Leishmania donovani LDBPK_170480 Uncharacterized protein

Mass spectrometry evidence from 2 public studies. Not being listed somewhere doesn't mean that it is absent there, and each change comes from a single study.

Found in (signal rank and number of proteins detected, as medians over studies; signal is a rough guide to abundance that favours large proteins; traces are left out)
- axenic amastigotes [#1400 of 2500 (1 study)]
- cultured cells [#3500 of 5900 (1 study)]

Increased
- 24 h putrescine starvation vs putrescine-supplemented 0 h — Leishmania donovani ornithine decarboxylase deletion (del-odc) promastigotes — 1.5× (n=3)
- 48 h putrescine starvation vs putrescine-supplemented 0 h — Leishmania donovani ornithine decarboxylase deletion (del-odc) promastigotes — 1.4× (n=3)